**TCDM_06415 (Leucine-rich repeat protein (LRRP)) in Trypanosoma cruzi [V5BL83]**

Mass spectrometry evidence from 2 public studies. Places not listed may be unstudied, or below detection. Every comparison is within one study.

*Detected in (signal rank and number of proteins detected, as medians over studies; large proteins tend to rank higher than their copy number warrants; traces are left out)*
  cultured cells [#2000 of 3400 (2 studies, 1900 to 2100)]

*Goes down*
  metacyclic trypomastigotes vs epimastigotes, in Trypanosoma cruzi Sylvio X10 metacyclic trypomastigotes purified from culture vs Trypanosoma cruzi Sylvio X10 epimastigotes from axenic culture: 1.5x (n=4)
  amastigotes vs epimastigotes, in Trypanosoma cruzi Sylvio X10 amastigotes purified from infected H9-C2 cardiomyocyte cultures vs Trypanosoma cruzi Sylvio X10 epimastigotes from axenic culture: 1.8x (n=4)
  cell-derived trypomastigotes vs epimastigotes, in Trypanosoma cruzi Sylvio X10 cell culture-derived trypomastigotes from infected H9-C2 cardiomyocyte cultures vs Trypanosoma cruzi Sylvio X10 epimastigotes from axenic culture: 1.4x (n=4)